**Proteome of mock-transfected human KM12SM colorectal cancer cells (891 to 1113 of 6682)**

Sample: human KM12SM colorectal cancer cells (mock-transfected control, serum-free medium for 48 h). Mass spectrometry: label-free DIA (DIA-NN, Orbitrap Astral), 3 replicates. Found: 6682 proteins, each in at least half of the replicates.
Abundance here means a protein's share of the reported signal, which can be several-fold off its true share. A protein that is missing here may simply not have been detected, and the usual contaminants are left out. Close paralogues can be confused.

Cell cycle and apoptosis regulator protein 2 (CCAR2) [Q8N163]: 0.021%; Flap endonuclease 1 (FEN1) [P39748]: 0.021%; Guanine nucleotide-binding protein G(I)/G(S)/G(T) subunit beta-1 (GNB1) [P62873]: 0.021%; Phosphopentomutase (PGM2) [Q96G03]: 0.021%; Calpain-2 catalytic subunit (CAPN2) [P17655]: 0.021%; DnaJ homolog subfamily C member 7 (DNAJC7) [Q99615]: 0.021%; Nucleosome assembly protein 1-like 4 (NAP1L4) [Q99733]: 0.021%; Tryptophan--tRNA ligase, cytoplasmic (WARS1) [P23381]: 0.02%; Large ribosomal subunit protein eL20 (RPL18A) [Q02543]: 0.02%; NADH dehydrogenase [ubiquinone] iron-sulfur protein 7, mitochondrial (NDUFS7) [O75251]: 0.02%; Serine/threonine-protein phosphatase 2A 56 kDa regulatory subunit delta isoform (PPP2R5D) [Q14738]: 0.02%; DnaJ homolog subfamily B member 1 (DNAJB1) [P25685]: 0.02%; DnaJ homolog subfamily B member 11 (DNAJB11) [Q9UBS4]: 0.02%; Catenin beta-1 (CTNNB1) [P35222]: 0.02%; Serine/threonine-protein phosphatase PP1-gamma catalytic subunit (PPP1CC) [P36873]: 0.02%; Spliceosome associated factor 3, U4/U6 recycling protein (SART3) [Q15020]: 0.02%; Methionine--tRNA ligase, cytoplasmic (MARS1) [P56192]: 0.02%; ATP-dependent RNA helicase DDX19A (DDX19A) [Q9NUU7]: 0.02%; Heterogeneous nuclear ribonucleoprotein D-like (HNRNPDL) [O14979]: 0.02%; Ribosome biogenesis protein BRX1 homolog (BRIX1) [Q8TDN6]: 0.02%; Xaa-Pro aminopeptidase 1 (XPNPEP1) [Q9NQW7]: 0.02%; Sulfide:quinone oxidoreductase, mitochondrial (SQOR) [Q9Y6N5]: 0.02%; Nuclear transport factor 2 (NUTF2) [P61970]: 0.02%; Huntingtin-interacting protein 1-related protein (HIP1R) [O75146]: 0.02%; Charged multivesicular body protein 2a (CHMP2A) [O43633]: 0.02%.
Transmembrane protein 33 (TMEM33) [P57088]: 0.02%; Ubiquitin carboxyl-terminal hydrolase 5 (USP5) [P45974]: 0.02%; Pyridoxal phosphate homeostasis protein (PLPBP) [O94903]: 0.02%; Protein FAM3C (FAM3C) [Q92520]: 0.02%; Integrin beta-1 (ITGB1) [P05556]: 0.02%; LRP chaperone MESD (MESD) [Q14696]: 0.02%; Treacle protein (TCOF1) [Q13428]: 0.02%; Complement decay-accelerating factor (CD55) [P08174]: 0.02%; mRNA turnover protein 4 homolog (MRTO4) [Q9UKD2]: 0.02%; Aflatoxin B1 aldehyde reductase member 2 (AKR7A2) [O43488]: 0.02%; Small ubiquitin-related modifier 1 (SUMO1) [P63165]: 0.02%; Large ribosomal subunit protein eL33 (RPL35A) [P18077]: 0.02%; Exportin-7 (XPO7) [Q9UIA9]: 0.02%; Phosphatidylinositol transfer protein beta isoform (PITPNB) [P48739]: 0.02%; Pyruvate kinase PKLR (PKLR) [P30613]: 0.02%; ADP-ribosylation factor-like protein 3 (ARL3) [P36405]: 0.02%; Histone-binding protein RBBP4 (RBBP4) [Q09028]: 0.02%; Prefoldin subunit 3 (VBP1) [P61758]: 0.02%; Adenylosuccinate synthetase isozyme 2 (ADSS2) [P30520]: 0.02%; Protein furry homolog-like (FRYL) [O94915]: 0.019%; RNA-binding protein 3 (RBM3) [P98179]: 0.019%; Sorting nexin-2 (SNX2) [O60749]: 0.019%; Arginine and glutamate-rich protein 1 (ARGLU1) [Q9NWB6]: 0.019%; Casein kinase II subunit alpha (CSNK2A1) [P68400]: 0.019%; Mitochondrial import receptor subunit TOM34 (TOMM34) [Q15785]: 0.019%.
Kinectin (KTN1) [Q86UP2]: 0.019%; C-terminal-binding protein 1 (CTBP1) [Q13363]: 0.019%; Dolichol-phosphate mannosyltransferase subunit 1 (DPM1) [O60762]: 0.019%; Nucleolysin TIAR (TIAL1) [Q01085]: 0.019%; Lactoylglutathione lyase (GLO1) [Q04760]: 0.019%; Bifunctional 3'-phosphoadenosine 5'-phosphosulfate synthase 2 (PAPSS2) [O95340]: 0.019%; Plectin (PLEC) [Q15149]: 0.019%; Exosome complex exonuclease RRP44 (DIS3) [Q9Y2L1]: 0.019%; Beta-galactosidase (GLB1) [P16278]: 0.019%; Phosphoglucomutase-1 (PGM1) [P36871]: 0.019%; Microtubule-actin cross-linking factor 1, isoforms 1/2/3/4/5 (MACF1) [Q9UPN3]: 0.019%; Polyribonucleotide nucleotidyltransferase 1, mitochondrial (PNPT1) [Q8TCS8]: 0.019%; Chloride intracellular channel protein 4 (CLIC4) [Q9Y696]: 0.019%; Proliferation marker protein Ki-67 (MKI67) [P46013]: 0.019%; Low molecular weight phosphotyrosine protein phosphatase (ACP1) [P24666]: 0.019%; PRA1 family protein 3 (ARL6IP5) [O75915]: 0.019%; Pre-mRNA-processing factor 40 homolog A (PRPF40A) [O75400]: 0.019%; Eukaryotic initiation factor 4A-II (EIF4A2) [Q14240]: 0.019%; TIP41-like protein (TIPRL) [O75663]: 0.019%; Charged multivesicular body protein 1a (CHMP1A) [Q9HD42]: 0.019%; DNA-directed RNA polymerases I and III subunit RPAC1 (POLR1C) [O15160]: 0.019%; IST1 homolog (IST1) [P53990]: 0.019%; Hepatocyte growth factor (HGF) [P14210]: 0.019%; 26S proteasome non-ATPase regulatory subunit 12 (PSMD12) [O00232]: 0.019%; YTH domain-containing family protein 3 (YTHDF3) [Q7Z739]: 0.019%.
PHD finger-like domain-containing protein 5A (PHF5A) [Q7RTV0]: 0.019%; Peptidyl-prolyl cis-trans isomerase FKBP5 (FKBP5) [Q13451]: 0.019%; Vesicle-associated membrane protein-associated protein B/C (VAPB) [O95292]: 0.019%; Protein canopy homolog 2 (CNPY2) [Q9Y2B0]: 0.019%; Peptidyl-prolyl cis-trans isomerase FKBP11 (FKBP11) [Q9NYL4]: 0.018%; Prostaglandin reductase 1 (PTGR1) [Q14914]: 0.018%; Cytosolic phospholipase A2 (PLA2G4A) [P47712]: 0.018%; Adenylate kinase 4, mitochondrial (AK4) [P27144]: 0.018%; COX assembly mitochondrial protein 2 homolog (CMC2) [Q9NRP2]: 0.018%; Electrogenic aspartate/glutamate antiporter SLC25A12, mitochondrial (SLC25A12) [O75746]: 0.018%; Guanine nucleotide-binding protein-like 3 (GNL3) [Q9BVP2]: 0.018%; Acyl-coenzyme A thioesterase 1 (ACOT1) [Q86TX2]: 0.018%; Cleavage and polyadenylation specificity factor subunit 5 (NUDT21) [O43809]: 0.018%; Transmembrane emp24 domain-containing protein 2 (TMED2) [Q15363]: 0.018%; Golgi apparatus protein 1 (GLG1) [Q92896]: 0.018%; Mannosyl-oligosaccharide glucosidase (MOGS) [Q13724]: 0.018%; 6-phosphogluconolactonase (PGLS) [O95336]: 0.018%; Dual specificity mitogen-activated protein kinase kinase 3 (MAP2K3) [P46734]: 0.018%; Fructose-bisphosphate aldolase C (ALDOC) [P09972]: 0.018%; Dihydropteridine reductase (QDPR) [P09417]: 0.018%; RNA-binding protein 14 (RBM14) [Q96PK6]: 0.018%; Monocarboxylate transporter 4 (SLC16A3) [O15427]: 0.018%; Proteasome assembly chaperone 1 (PSMG1) [O95456]: 0.018%; Protein FAM98B (FAM98B) [Q52LJ0]: 0.018%; Polyadenylate-binding protein 2 (PABPN1) [Q86U42]: 0.018%.
Myoferlin (MYOF) [Q9NZM1]: 0.018%; Dihydrolipoyl dehydrogenase, mitochondrial (DLD) [P09622]: 0.018%; Transportin-1 (TNPO1) [Q92973]: 0.018%; Procollagen galactosyltransferase 1 (COLGALT1) [Q8NBJ5]: 0.018%; Extended synaptotagmin-1 (ESYT1) [Q9BSJ8]: 0.018%; Gamma-enolase (ENO2) [P09104]: 0.018%; Serine/arginine repetitive matrix protein 2 (SRRM2) [Q9UQ35]: 0.018%; 26S proteasome non-ATPase regulatory subunit 9 (PSMD9) [O00233]: 0.018%; AP-1 complex subunit gamma-1 (AP1G1) [O43747]: 0.018%; Protein Niban 2 (NIBAN2) [Q96TA1]: 0.018%; Actin-related protein 2/3 complex subunit 1B (ARPC1B) [O15143]: 0.018%; Catenin delta-1 (CTNND1) [O60716]: 0.018%; Signal peptidase complex catalytic subunit SEC11A (SEC11A) [P67812]: 0.018%; Heterogeneous nuclear ribonucleoprotein U-like protein 1 (HNRNPUL1) [Q9BUJ2]: 0.018%; Structural maintenance of chromosomes protein 4 (SMC4) [Q9NTJ3]: 0.018%; ADP-ribosylation factor-like protein 6-interacting protein 1 (ARL6IP1) [Q15041]: 0.018%; Calpastatin (CAST) [P20810]: 0.018%; Pseudouridylate synthase 1 homolog (PUS1) [Q9Y606]: 0.018%; Beta-hexosaminidase subunit alpha (HEXA) [P06865]: 0.018%; U4/U6 small nuclear ribonucleoprotein Prp31 (PRPF31) [Q8WWY3]: 0.018%; La-related protein 1 (LARP1) [Q6PKG0]: 0.018%; Dual specificity mitogen-activated protein kinase kinase 2 (MAP2K2) [P36507]: 0.018%; Nucleolar protein 58 (NOP58) [Q9Y2X3]: 0.018%; Regulator of nonsense transcripts 1 (UPF1) [Q92900]: 0.018%; 7-dehydrocholesterol reductase (DHCR7) [Q9UBM7]: 0.018%.
Phosphatidylinositol transfer protein alpha isoform (PITPNA) [Q00169]: 0.018%; Casein kinase II subunit beta (CSNK2B) [P67870]: 0.018%; Dolichyl-diphosphooligosaccharide--protein glycosyltransferase subunit MAGT1 (MAGT1) [Q9H0U3]: 0.018%; Scavenger receptor class B member 1 (SCARB1) [Q8WTV0]: 0.018%; Serine/arginine repetitive matrix protein 1 (SRRM1) [Q8IYB3]: 0.018%; Nck-associated protein 1 (NCKAP1) [Q9Y2A7]: 0.018%; Endoplasmic reticulum metallopeptidase 1 (ERMP1) [Q7Z2K6]: 0.018%; Elongation factor Ts, mitochondrial (TSFM) [P43897]: 0.018%; RNA-binding protein 12 (RBM12) [Q9NTZ6]: 0.018%; NADH dehydrogenase [ubiquinone] 1 alpha subcomplex subunit 10, mitochondrial (NDUFA10) [O95299]: 0.017%; Aminoacyl tRNA synthase complex-interacting multifunctional protein 2 (AIMP2) [Q13155]: 0.017%; 6-phosphofructo-2-kinase/fructose-2,6-bisphosphatase 2 (PFKFB2) [O60825]: 0.017%; Plastin-3 (PLS3) [P13797]: 0.017%; Protein FAM50A (FAM50A) [Q14320]: 0.017%; Peptidyl-prolyl cis-trans isomerase FKBP9 (FKBP9) [O95302]: 0.017%; AP-2 complex subunit sigma (AP2S1) [P53680]: 0.017%; Mitogen-activated protein kinase 1 (MAPK1) [P28482]: 0.017%; Probable ATP-dependent RNA helicase DDX47 (DDX47) [Q9H0S4]: 0.017%; Probable ATP-dependent RNA helicase DDX46 (DDX46) [Q7L014]: 0.017%; Septin-11 (SEPTIN11) [Q9NVA2]: 0.017%; Small ribosomal subunit protein uS5m (MRPS5) [P82675]: 0.017%; Interleukin-18 (IL18) [Q14116]: 0.017%; Pyridoxal-dependent decarboxylase domain-containing protein 1 (PDXDC1) [Q6P996]: 0.017%; Serine/threonine-protein phosphatase 2A 55 kDa regulatory subunit B alpha isoform (PPP2R2A) [P63151]: 0.017%; Dynamin-1-like protein (DNM1L) [O00429]: 0.017%.
ATP-dependent RNA helicase SUPV3L1, mitochondrial (SUPV3L1) [Q8IYB8]: 0.017%; Aldo-keto reductase family 1 member C3 (AKR1C3) [P42330]: 0.017%; ADP/ATP translocase 1 (SLC25A4) [P12235]: 0.017%; Branched-chain-amino-acid aminotransferase, mitochondrial (BCAT2) [O15382]: 0.017%; Cytoplasmic dynein 1 intermediate chain 2 (DYNC1I2) [Q13409]: 0.017%; Cadherin-1 (CDH1) [P12830]: 0.017%; Cyclin-G-associated kinase (GAK) [O14976]: 0.017%; Actin-like protein 6A (ACTL6A) [O96019]: 0.017%; Small ribosomal subunit protein mS22 (MRPS22) [P82650]: 0.017%; KRR1 small subunit processome component homolog (KRR1) [Q13601]: 0.017%; Thioredoxin-like protein 1 (TXNL1) [O43396]: 0.017%; Ras-related protein Rab-5B (RAB5B) [P61020]: 0.017%; Exosome complex component 10 (EXOSC10) [Q01780]: 0.017%; Dehydrogenase/reductase SDR family member 7 (DHRS7) [Q9Y394]: 0.017%; Ras-related C3 botulinum toxin substrate 2 (RAC2) [P15153]: 0.017%; Oligoribonuclease, mitochondrial (REXO2) [Q9Y3B8]: 0.017%; Clathrin interactor 1 (CLINT1) [Q14677]: 0.017%; NADH dehydrogenase [ubiquinone] iron-sulfur protein 2, mitochondrial (NDUFS2) [O75306]: 0.017%; Host cell factor 1 (HCFC1) [P51610]: 0.017%; Splicing factor 3A subunit 3 (SF3A3) [Q12874]: 0.017%; Protein NDRG3 (NDRG3) [Q9UGV2]: 0.017%; Ras-related protein Rap-1b-like protein (RAP1BL/RAP1B) [A6NIZ1]: 0.017%; Protein transport protein Sec24C (SEC24C) [P53992]: 0.017%; Carbonyl reductase [NADPH] 1 (CBR1) [P16152]: 0.017%; Large ribosomal subunit protein eL19 (RPL19) [P84098]: 0.017%.
Oxygen-dependent coproporphyrinogen-III oxidase, mitochondrial (CPOX) [P36551]: 0.017%; Phosphoribosyltransferase domain-containing protein 1 (PRTFDC1) [Q9NRG1]: 0.017%; Nucleolar complex protein 3 homolog (NOC3L) [Q8WTT2]: 0.017%; Cleavage and polyadenylation specificity factor subunit 7 (CPSF7) [Q8N684]: 0.017%; Lysosomal acid glucosylceramidase (GBA1) [P04062]: 0.017%; Protein TFG (TFG) [Q92734]: 0.017%; Probable rRNA-processing protein EBP2 (EBNA1BP2) [Q99848]: 0.017%; Nuclear pore complex protein Nup205 (NUP205) [Q92621]: 0.017%; AP-2 complex subunit mu (AP2M1) [Q96CW1]: 0.017%; Cyclin-dependent kinase 2 (CDK2) [P24941]: 0.017%; Pre-rRNA-processing protein TSR1 homolog (TSR1) [Q2NL82]: 0.017%; Ethylmalonyl-CoA decarboxylase (ECHDC1) [Q9NTX5]: 0.017%; Succinate--CoA ligase [GDP-forming] subunit beta, mitochondrial (SUCLG2) [Q96I99]: 0.017%; Dipeptidyl peptidase 1 (CTSC) [P53634]: 0.017%; Valine--tRNA ligase (VARS1) [P26640]: 0.016%; Protein kinase C and casein kinase substrate in neurons protein 2 (PACSIN2) [Q9UNF0]: 0.016%; Transport and Golgi organization protein 2 homolog (TANGO2) [Q6ICL3]: 0.016%; Erlin-1 (ERLIN1) [O75477]: 0.016%; Small ribosomal subunit protein mS26 (MRPS26) [Q9BYN8]: 0.016%; Translin-associated protein X (TSNAX) [Q99598]: 0.016%; ADP-sugar pyrophosphatase (NUDT5) [Q9UKK9]: 0.016%; Electrogenic aspartate/glutamate antiporter SLC25A13, mitochondrial (SLC25A13) [Q9UJS0]: 0.016%; Receptor-interacting serine/threonine-protein kinase 1 (RIPK1) [Q13546]: 0.016%; Probable ATP-dependent RNA helicase DDX6 (DDX6) [P26196]: 0.016%; Sec1 family domain-containing protein 1 (SCFD1) [Q8WVM8]: 0.016%.
Myristoylated alanine-rich C-kinase substrate (MARCKS) [P29966]: 0.016%; Tyrosine-protein phosphatase non-receptor type 11 (PTPN11) [Q06124]: 0.016%; V-type proton ATPase subunit d 1 (ATP6V0D1) [P61421]: 0.016%; DNA replication licensing factor MCM5 (MCM5) [P33992]: 0.016%; RNA transcription, translation and transport factor protein (RTRAF) [Q9Y224]: 0.016%; Peptidyl-prolyl cis-trans isomerase NIMA-interacting 4 (PIN4) [Q9Y237]: 0.016%; Eukaryotic translation initiation factor 5B (EIF5B) [O60841]: 0.016%; Thyroid hormone receptor-associated protein 3 (THRAP3) [Q9Y2W1]: 0.016%; Coiled-coil domain-containing protein 124 (CCDC124) [Q96CT7]: 0.016%; Kinetochore-associated protein 1 (KNTC1) [P50748]: 0.016%; Casein kinase I isoform alpha (CSNK1A1) [P48729]: 0.016%; Integrin beta-4 (ITGB4) [P16144]: 0.016%; Glycerol-3-phosphate dehydrogenase, mitochondrial (GPD2) [P43304]: 0.016%; Rab GDP dissociation inhibitor alpha (GDI1) [P31150]: 0.016%; Acetyl-CoA acetyltransferase, cytosolic (ACAT2) [Q9BWD1]: 0.016%; Growth factor receptor-bound protein 2 (GRB2) [P62993]: 0.016%; Signal recognition particle subunit SRP68 (SRP68) [Q9UHB9]: 0.016%; GDP-fucose protein O-fucosyltransferase 1 (POFUT1) [Q9H488]: 0.016%; Osteoclast-stimulating factor 1 (OSTF1) [Q92882]: 0.016%; Bifunctional 3'-phosphoadenosine 5'-phosphosulfate synthase 1 (PAPSS1) [O43252]: 0.016%; 26S proteasome regulatory subunit 10B (PSMC6) [P62333]: 0.016%; Isovaleryl-CoA dehydrogenase, mitochondrial (IVD) [P26440]: 0.016%; Transmembrane protein 87A (TMEM87A) [Q8NBN3]: 0.016%.